orf19.7131, TauD domain-containing protein in Candida albicans

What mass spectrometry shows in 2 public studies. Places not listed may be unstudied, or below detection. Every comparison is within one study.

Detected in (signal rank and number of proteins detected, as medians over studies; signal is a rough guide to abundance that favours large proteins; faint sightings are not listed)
- cultured cells; #2000 of 3300 (1 study)
- bone marrow-derived macrophages (Mus musculus with Candida albicans); #5900 of 9300 (1 study)

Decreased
- Candida albicans SC5314 cells | Lee medium vs YNB minimal medium | 5.3-fold (n=4)